== Zbed4 – Zinc finger BED domain-containing protein 4 in Mus musculus ==

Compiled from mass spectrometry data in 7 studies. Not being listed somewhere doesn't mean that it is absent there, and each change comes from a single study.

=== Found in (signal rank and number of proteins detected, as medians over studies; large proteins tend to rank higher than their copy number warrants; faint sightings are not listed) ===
MIN6 cells  #5000 of 8300 (1 study)
blood progenitor cells  #5400 of 8300 (1 study)

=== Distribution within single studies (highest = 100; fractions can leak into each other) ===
fractions of neural stem cells: nucleus 100, whole 26, cytosol 11

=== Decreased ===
C. rodentium-attached vs non-attached cells, wild-type infection at 6 dpi [EpCAM+ colonic epithelial cells sorted from distal colon of C57BL/6 mice]: 1.5-fold (n=3)

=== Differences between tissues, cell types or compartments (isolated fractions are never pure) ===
nucleus vs whole cell input [mouse neural stem cells]: 3.8-fold higher (n=4)
nucleus vs cytosol [mouse neural stem cells]: 8.5-fold higher (n=4)

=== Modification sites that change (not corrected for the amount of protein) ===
S254 phosphorylation (Q80WQ9): HBSS starvation (1 h) vs fed DMEM, in ULK1-re-expressing cells [ULK1/ULK2 double knockout mouse embryonic fibroblasts]: 2.3-fold higher (n=5)
S383 phosphorylation (Q80WQ9): ruxolitinib and EPO vs EPO alone, wild-type JAK2 [mouse Ba/F3 pro-B cells expressing JAK2]: 1.6-fold higher (n=4)
S388 phosphorylation (Q80WQ9): ruxolitinib and EPO vs EPO alone, wild-type JAK2 [mouse Ba/F3 pro-B cells expressing JAK2]: 2.4-fold lower (n=4)
S388 phosphorylation (Q80WQ9): quizartinib (24 h) vs untreated [mouse Ba/F3 cells expressing FLT3-ITD with the insertion in the juxtamembrane domain]: 2.1-fold lower (n=4)
S389 phosphorylation (Q80WQ9): quizartinib (24 h) vs untreated [mouse Ba/F3 cells expressing FLT3-ITD with the insertion in the juxtamembrane domain]: 1.9-fold lower (n=4)
S53 phosphorylation (Q80WQ9): quizartinib (24 h) vs untreated [mouse Ba/F3 cells expressing FLT3-ITD with the insertion in the juxtamembrane domain]: 1.8-fold lower (n=4)